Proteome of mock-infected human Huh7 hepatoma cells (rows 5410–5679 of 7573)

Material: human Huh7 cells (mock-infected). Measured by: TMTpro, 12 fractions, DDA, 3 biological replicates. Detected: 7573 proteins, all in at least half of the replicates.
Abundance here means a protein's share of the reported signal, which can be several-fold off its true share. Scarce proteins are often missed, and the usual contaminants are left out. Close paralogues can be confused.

BCL-6 corepressor-like protein 1 (BCORL1): 5.8 ppm; Carbonic anhydrase-related protein (CA8): 5.8 ppm; Protein RUFY3 (RUFY3): 5.8 ppm; Ankyrin repeat domain-containing protein 54 (ANKRD54): 5.8 ppm; Dr1-associated corepressor (DRAP1): 5.8 ppm; Trimethylguanosine synthase (TGS1): 5.8 ppm; Transcription factor Gibbin (AHDC1): 5.8 ppm; Biogenesis of lysosome-related organelles complex 1 subunit 4 (BLOC1S4): 5.8 ppm; RWD domain-containing protein 4 (RWDD4): 5.8 ppm; B-cell CLL/lymphoma 7 protein family member C (BCL7C): 5.8 ppm; Arginyl-tRNA--protein transferase 1 (ATE1): 5.8 ppm; Calcium-dependent secretion activator 2 (CADPS2): 5.7 ppm; Lysine-specific demethylase 9 (RSBN1): 5.7 ppm; Protein FAM83H (FAM83H): 5.7 ppm; Heat shock 70 kDa protein 12A (HSPA12A): 5.7 ppm; Heat shock 70 kDa protein 6 (HSPA6): 5.7 ppm; Rab GTPase-activating protein 1-like (RABGAP1L): 5.7 ppm; Succinate dehydrogenase assembly factor 3, mitochondrial (SDHAF3): 5.7 ppm; Testis-specific Y-encoded-like protein 1 (TSPYL1): 5.7 ppm; Vasorin (VASN): 5.7 ppm; Integral membrane protein 2C (ITM2C): 5.7 ppm; Tubulin-specific chaperone C (TBCC): 5.7 ppm.
Low-density lipoprotein receptor-related protein 5 (LRP5): 5.7 ppm; Corepressor interacting with RBPJ 1 (CIR1): 5.7 ppm; Glucose-6-phosphatase 3 (G6PC3): 5.7 ppm; Pyroglutamyl-peptidase 1 (PGPEP1): 5.7 ppm; Tubulin alpha-8 chain (TUBA8): 5.7 ppm; Adenosine deaminase (ADA): 5.7 ppm; Nuclear transcription factor Y subunit beta (NFYB): 5.7 ppm; Peroxisomal carnitine O-octanoyltransferase (CROT): 5.7 ppm; UDP-glucose:glycoprotein glucosyltransferase 2 (UGGT2): 5.7 ppm; RNA/RNP complex-1-interacting phosphatase (DUSP11): 5.6 ppm; Glutamine and serine-rich protein 1 (QSER1): 5.6 ppm; ADP-ribosyl cyclase/cyclic ADP-ribose hydrolase 1 (CD38): 5.6 ppm; ER membrane protein complex subunit 6 (EMC6): 5.6 ppm; [Pyruvate dehydrogenase [acetyl-transferring]]-phosphatase 1, mitochondrial (PDP1): 5.6 ppm; Beta-actin-like protein 2 (ACTBL2): 5.6 ppm; TATA box-binding protein-associated factor RNA polymerase I subunit C (TAF1C): 5.6 ppm; Cytoskeleton-associated protein 2-like (CKAP2L): 5.6 ppm; SH3 domain-containing kinase-binding protein 1 (SH3KBP1): 5.6 ppm; Serine/threonine-protein phosphatase 2A 55 kDa regulatory subunit B delta isoform (PPP2R2D): 5.6 ppm; Plakophilin-1 (PKP1): 5.6 ppm; Spindlin interactor and repressor of chromatin-binding protein (SPINDOC): 5.6 ppm; Glucose-induced degradation protein 8 homolog (GID8): 5.6 ppm.
Platelet-derived growth factor receptor alpha (PDGFRA): 5.6 ppm; Large ribosomal subunit protein bL35m (MRPL35): 5.6 ppm; STAGA complex 65 subunit gamma (SUPT7L): 5.6 ppm; 3'-5' exoribonuclease 1 (ERI1): 5.6 ppm; TBC1 domain family member 17 (TBC1D17): 5.6 ppm; EARP and GARP complex-interacting protein 1 (EIPR1): 5.5 ppm; Myeloid leukemia factor 2 (MLF2): 5.5 ppm; Guided entry of tail-anchored proteins factor CAMLG (CAMLG): 5.5 ppm; Adiponectin receptor protein 1 (ADIPOR1): 5.5 ppm; Calsyntenin-1 (CLSTN1): 5.5 ppm; NAD-dependent protein deacetylase sirtuin-3, mitochondrial (SIRT3): 5.5 ppm; Protein PRR14L (PRR14L): 5.5 ppm; Zinc finger protein 512B (ZNF512B): 5.5 ppm; Triple functional domain protein (TRIO): 5.5 ppm; Tetratricopeptide repeat protein 21B (TTC21B): 5.5 ppm; Centromere protein Q (CENPQ): 5.5 ppm; Mitochondrial transcription rescue factor 1 (MTRES1): 5.5 ppm; Nexilin (NEXN): 5.5 ppm; Zinc finger protein 703 (ZNF703): 5.5 ppm; Protein transport protein Sec61 subunit alpha isoform 2 (SEC61A2): 5.5 ppm; Kinesin-associated protein 3 (KIFAP3): 5.5 ppm; Mechanosensitive cation channel TMEM63B (TMEM63B): 5.5 ppm.
Alpha-ketoglutarate-dependent dioxygenase alkB homolog 7, mitochondrial (ALKBH7): 5.5 ppm; Secernin-2 (SCRN2): 5.5 ppm; Solute carrier family 53 member 1 (XPR1): 5.5 ppm; AP2-associated protein kinase 1 (AAK1): 5.5 ppm; Tyrosine-protein phosphatase non-receptor type 3 (PTPN3): 5.5 ppm; Metal transporter CNNM4 (CNNM4): 5.5 ppm; Nuclear receptor subfamily 2 group C member 2 (NR2C2): 5.5 ppm; PHD finger protein 10 (PHF10): 5.5 ppm; Oxidation resistance protein 1 (OXR1): 5.4 ppm; Protein lin-9 homolog (LIN9): 5.4 ppm; Abl interactor 1 (ABI1): 5.4 ppm; MFS-type transporter SLC18B1 (SLC18B1): 5.4 ppm; BAG family molecular chaperone regulator 1 (BAG1): 5.4 ppm; Nuclear receptor-binding factor 2 (NRBF2): 5.4 ppm; Zinc finger protein 771 (ZNF771): 5.4 ppm; Hexokinase HKDC1 (HKDC1): 5.4 ppm; Cell adhesion molecule 4 (CADM4): 5.4 ppm; PHD finger protein 1 (PHF1): 5.4 ppm; Disintegrin and metalloproteinase domain-containing protein 15 (ADAM15): 5.4 ppm; DDB1- and CUL4-associated factor 15 (DCAF15): 5.4 ppm; Neugrin (NGRN): 5.4 ppm; BMP-2-inducible protein kinase (BMP2K): 5.4 ppm.
Dedicator of cytokinesis protein 1 (DOCK1): 5.4 ppm; Rho guanine nucleotide exchange factor 40 (ARHGEF40): 5.4 ppm; BPTF-associated chromatin complex component 1 (BACC1): 5.4 ppm; Histone-lysine N-methyltransferase, H3 lysine-79 specific (DOT1L): 5.4 ppm; Protein S100-A9 (S100A9): 5.4 ppm; Sister chromatid cohesion protein DCC1 (DSCC1): 5.4 ppm; LysM and putative peptidoglycan-binding domain-containing protein 3 (LYSMD3): 5.4 ppm; CTTNBP2 N-terminal-like protein (CTTNBP2NL): 5.4 ppm; TRAF2 and NCK-interacting protein kinase (TNIK): 5.4 ppm; Heat shock protein HSP 90-alpha A2 (HSP90AA2P): 5.4 ppm; Cyclin-dependent kinase 16 (CDK16): 5.3 ppm; Mediator of RNA polymerase II transcription subunit 26 (MED26): 5.3 ppm; Apoptotic protease-activating factor 1 (APAF1): 5.3 ppm; Tetratricopeptide repeat protein 7B (TTC7B): 5.3 ppm; KN motif and ankyrin repeat domain-containing protein 2 (KANK2): 5.3 ppm; Ras-related GTP-binding protein C (RRAGC): 5.3 ppm; Leukocyte receptor cluster member 1 (LENG1): 5.3 ppm; Endonuclease III-like protein 1 (NTHL1): 5.3 ppm; Nucleotide triphosphate diphosphatase NUDT15 (NUDT15): 5.3 ppm; Phosphoprotein associated with glycosphingolipid-enriched microdomains 1 (PAG1): 5.3 ppm; GPI ethanolamine phosphate transferase 2, catalytic subunit (PIGG): 5.3 ppm; Phosphatidylinositol 4-phosphate 3-kinase C2 domain-containing subunit beta (PIK3C2B): 5.3 ppm.
Probable ATP-dependent RNA helicase DDX59 (DDX59): 5.3 ppm; LIM domain-containing protein 1 (LIMD1): 5.3 ppm; TGF-beta-activated kinase 1 and MAP3K7-binding protein 3 (TAB3): 5.3 ppm; Telomeric repeat-binding factor 1 (TERF1): 5.3 ppm; Probable E3 ubiquitin-protein ligase HECTD4 (HECTD4): 5.2 ppm; Alpha/beta hydrolase domain-containing protein 17A (ABHD17A): 5.2 ppm; Corticosteroid-binding globulin (SERPINA6): 5.2 ppm; Protein unc-119 homolog B (UNC119B): 5.2 ppm; StAR-related lipid transfer protein 3 (STARD3): 5.2 ppm; Rho GTPase-activating protein 8 (ARHGAP8): 5.2 ppm; ADP-ribosylation factor-like protein 8A (ARL8A): 5.2 ppm; Cyclin-D1-binding protein 1 (CCNDBP1): 5.2 ppm; Receptor-binding cancer antigen expressed on SiSo cells (EBAG9): 5.2 ppm; WD repeat-containing protein 7 (WDR7): 5.2 ppm; Alpha-tubulin N-acetyltransferase 1 (ATAT1): 5.2 ppm; Protein CutA (CUTA): 5.2 ppm; Uncharacterized protein FLJ45252 (Q6ZSR9): 5.2 ppm; Serine/threonine-protein kinase N3 (PKN3): 5.2 ppm; Protein unc-13 homolog A (UNC13A): 5.2 ppm; Bifunctional arginine demethylase and lysyl-hydroxylase JMJD6 (JMJD6): 5.2 ppm; Phosphoribosyltransferase domain-containing protein 1 (PRTFDC1): 5.2 ppm; Epidermal growth factor receptor kinase substrate 8-like protein 3 (EPS8L3): 5.2 ppm.
PRA1 family protein 2 (PRAF2): 5.2 ppm; Membrane-associated guanylate kinase, WW and PDZ domain-containing protein 1 (MAGI1): 5.2 ppm; E3 ubiquitin ligase RNF121 (RNF121): 5.2 ppm; Ubiquitin-associated protein 1 (UBAP1): 5.2 ppm; Cell cycle checkpoint protein RAD1 (RAD1): 5.2 ppm; Junctophilin-1 (JPH1): 5.2 ppm; Neural cell adhesion molecule 1 (NCAM1): 5.1 ppm; MICAL-like protein 2 (MICALL2): 5.1 ppm; Periplakin (PPL): 5.1 ppm; Protein SYS1 homolog (SYS1): 5.1 ppm; Peroxisomal targeting signal 1 receptor (PEX5): 5.1 ppm; Growth factor receptor-bound protein 10 (GRB10): 5.1 ppm; Zinc finger protein 579 (ZNF579): 5.1 ppm; Microspherule protein 1 (MCRS1): 5.1 ppm; SH2/SH3 adapter protein NCK1 (NCK1): 5.1 ppm; PMS1 protein homolog 1 (PMS1): 5.1 ppm; Protein PET100 homolog, mitochondrial (PET100): 5.1 ppm; LLGL scribble cell polarity complex component 2 (LLGL2): 5.1 ppm; Origin recognition complex subunit 1 (ORC1): 5.1 ppm; E3 ubiquitin-protein ligase LRSAM1 (LRSAM1): 5.1 ppm; Low-density lipoprotein receptor (LDLR): 5.1 ppm; Zinc finger protein 317 (ZNF317): 5.1 ppm.
Diacylglycerol kinase zeta (DGKZ): 5.1 ppm; Glycogenin-2 (GYG2): 5.1 ppm; Serine/threonine-protein kinase BRSK2 (BRSK2): 5.1 ppm; Integrator complex assembly factor WDR73 (WDR73): 5.1 ppm; Terminal uridylyltransferase 4 (TUT4): 5.1 ppm; Chromodomain-helicase-DNA-binding protein 6 (CHD6): 5.1 ppm; Bridge-like lipid transfer protein family member 3A (BLTP3A): 5.1 ppm; Alpha-1-antichymotrypsin (SERPINA3): 5.1 ppm; Phosphatidylinositol-3,5-bisphosphate 3-phosphatase MTMR2 (MTMR2): 5.1 ppm; Osteoclast-stimulating factor 1 (OSTF1): 5.1 ppm; Zinc finger FYVE domain-containing protein 21 (ZFYVE21): 5 ppm; Rho-related GTP-binding protein RhoF (RHOF): 5 ppm; Kelch-like protein 11 (KLHL11): 5 ppm; Ribulose-phosphate 3-epimerase (RPE): 5 ppm; Small glutamine-rich tetratricopeptide repeat-containing protein beta (SGTB): 5 ppm; Transcription factor AP-2-alpha (TFAP2A): 5 ppm; Methylated-DNA--protein-cysteine methyltransferase (MGMT): 5 ppm; Tetraspanin-18 (TSPAN18): 5 ppm; DNA dC->dU-editing enzyme APOBEC-3C (APOBEC3C): 5 ppm; Coiled-coil domain-containing protein 14 (CCDC14): 5 ppm; Zinc finger protein 445 (ZNF445): 5 ppm; Peroxisome biogenesis factor 10 (PEX10): 5 ppm.
HAUS augmin-like complex subunit 8 (HAUS8): 5 ppm; Phostensin (PPP1R18): 5 ppm; ADP-ribosylation factor-like protein 10 (ARL10): 5 ppm; Protein mono-ADP-ribosyltransferase PARP9 (PARP9): 5 ppm; Phospholipase ABHD3 (ABHD3): 5 ppm; Mediator of RNA polymerase II transcription subunit 7 (MED7): 5 ppm; Tudor domain-containing protein 3 (TDRD3): 5 ppm; Protein IMPACT (IMPACT): 5 ppm; Proteasomal ATPase-associated factor 1 (PAAF1): 5 ppm; Methionine aminopeptidase 1D, mitochondrial (METAP1D): 5 ppm; Telomerase Cajal body protein 1 (WRAP53): 4.9 ppm; tRNA:m(4)X modification enzyme TRM13 homolog (TRMT13): 4.9 ppm; Monoacylglycerol lipase ABHD6 (ABHD6): 4.9 ppm; BCL2/adenovirus E1B 19 kDa protein-interacting protein 3-like (BNIP3L): 4.9 ppm; Vitamin K epoxide reductase complex subunit 1-like protein 1 (VKORC1L1): 4.9 ppm; MAP7 domain-containing protein 2 (MAP7D2): 4.9 ppm; BLOC-1-related complex subunit 5 (BORCS5): 4.9 ppm; Cyclin-dependent kinase 10 (CDK10): 4.9 ppm; Golgi phosphoprotein 3-like (GOLPH3L): 4.9 ppm; Zinc finger protein 646 (ZNF646): 4.9 ppm; Forkhead box protein P1 (FOXP1): 4.9 ppm; Zinc finger HIT domain-containing protein 2 (ZNHIT2): 4.9 ppm.
Gem-associated protein 8 (GEMIN8): 4.9 ppm; Biogenesis of lysosome-related organelles complex 1 subunit 3 (BLOC1S3): 4.9 ppm; Dedicator of cytokinesis protein 6 (DOCK6): 4.9 ppm; Collagen alpha-1(VI) chain (COL6A1): 4.9 ppm; Proto-oncogene c-Rel (REL): 4.9 ppm; NF-kappa-B inhibitor-interacting Ras-like protein 2 (NKIRAS2): 4.9 ppm; Kinesin-like protein KIFC3 (KIFC3): 4.9 ppm; Caveolin-1 (CAV1): 4.9 ppm; Non-structural maintenance of chromosomes element 4 homolog A (NSMCE4A): 4.9 ppm; Putative Polycomb group protein ASXL2 (ASXL2): 4.9 ppm; Interleukin-1 receptor-associated kinase 1 (IRAK1): 4.9 ppm; Neutral amino acid transporter A (SLC1A4): 4.9 ppm; Protein arginine N-methyltransferase 9 (PRMT9): 4.9 ppm; HAUS augmin-like complex subunit 5 (HAUS5): 4.9 ppm; Suppressor APC domain-containing protein 2 (SAPCD2): 4.9 ppm; Golgi-associated plant pathogenesis-related protein 1 (GLIPR2): 4.9 ppm; Solute carrier family 35 member E1 (SLC35E1): 4.9 ppm; Amphoterin-induced protein 2 (AMIGO2): 4.9 ppm; Carboxyl-terminal PDZ ligand of neuronal nitric oxide synthase protein (NOS1AP): 4.9 ppm; Gigaxonin (GAN): 4.9 ppm; CAP-Gly domain-containing linker protein 2 (CLIP2): 4.8 ppm; E3 ubiquitin-protein ligase NEDD4-like (NEDD4L): 4.8 ppm.
Proprotein convertase subtilisin/kexin type 6 (PCSK6): 4.8 ppm; G-protein coupled receptor-associated protein LMBRD2 (LMBRD2): 4.8 ppm; Transcriptional enhancer factor TEF-1 (TEAD1): 4.8 ppm; UPF0461 protein C5orf24 (C5orf24): 4.8 ppm; Kelch-like protein 12 (KLHL12): 4.8 ppm; Fidgetin-like protein 1 (FIGNL1): 4.8 ppm; Glutathione S-transferase A4 (GSTA4): 4.8 ppm; Methionyl-tRNA formyltransferase, mitochondrial (MTFMT): 4.8 ppm; HMG domain-containing protein 4 (HMGXB4): 4.8 ppm; Protein C-mannosyl-transferase DPY19L3 (DPY19L3): 4.8 ppm; Zinc finger C2HC domain-containing protein 1A (ZC2HC1A): 4.8 ppm; Protein O-linked-mannose beta-1,2-N-acetylglucosaminyltransferase 1 (POMGNT1): 4.8 ppm; UPF0235 protein C15orf40 (C15orf40): 4.8 ppm; CDKN2AIP N-terminal-like protein (CDKN2AIPNL): 4.8 ppm; 1-phosphatidylinositol 4,5-bisphosphate phosphodiesterase beta-1 (PLCB1): 4.8 ppm; Sterol regulatory element-binding protein 1 (SREBF1): 4.8 ppm; STEAP1 protein (STEAP1): 4.8 ppm; Delta(14)-sterol reductase TM7SF2 (TM7SF2): 4.8 ppm; Protein-L-histidine N-pros-methyltransferase (METTL9): 4.8 ppm; Serine/threonine-protein phosphatase 2A 56 kDa regulatory subunit alpha isoform (PPP2R5A): 4.8 ppm; TGF-beta-activated kinase 1 and MAP3K7-binding protein 2 (TAB2): 4.8 ppm; Paralemmin-3 (PALM3): 4.7 ppm.
Rab GTPase-binding effector protein 2 (RABEP2): 4.7 ppm; Trafficking protein particle complex subunit 9 (TRAPPC9): 4.7 ppm; Centromere protein T (CENPT): 4.7 ppm; Trypsin-3 (PRSS3): 4.7 ppm; Syntaxin-binding protein 6 (STXBP6): 4.7 ppm; Ephrin-A1 (EFNA1): 4.7 ppm; Homer protein homolog 3 (HOMER3): 4.7 ppm; Rhotekin (RTKN): 4.7 ppm; Nuclear protein AMMECR1 (AMMECR1): 4.7 ppm; F-box only protein 2 (FBXO2): 4.7 ppm; Leucine-rich repeat and calponin homology domain-containing protein 4 (LRCH4): 4.7 ppm; Rab proteins geranylgeranyltransferase component A 1 (CHM): 4.7 ppm; Zinc finger protein 1 homolog (ZFP1): 4.7 ppm; Zinc finger protein 655 (ZNF655): 4.7 ppm; Protein FAM133B (FAM133B): 4.7 ppm; Galactose-1-phosphate uridylyltransferase (GALT): 4.7 ppm; Nuclear factor of activated T-cells, cytoplasmic 3 (NFATC3): 4.7 ppm; Arf-GAP with GTPase, ANK repeat and PH domain-containing protein 3 (AGAP3): 4.7 ppm; Serine/threonine-protein kinase MRCK alpha (CDC42BPA): 4.7 ppm; GPI ethanolamine phosphate transferase 3, catalytic subunit (PIGO): 4.7 ppm; Zinc transporter ZIP6 (SLC39A6): 4.7 ppm; ADP-ribosylation factor-like protein 15 (ARL15): 4.7 ppm.
ADP-ribosylation factor-binding protein GGA2 (GGA2): 4.7 ppm; Vacuolar protein sorting-associated protein 37B (VPS37B): 4.6 ppm; Calpain-5 (CAPN5): 4.6 ppm; Sentrin-specific protease 6 (SENP6): 4.6 ppm; Dehydrodolichyl diphosphate synthase complex subunit NUS1 (NUS1): 4.6 ppm; Immunoglobulin superfamily member 8 (IGSF8): 4.6 ppm.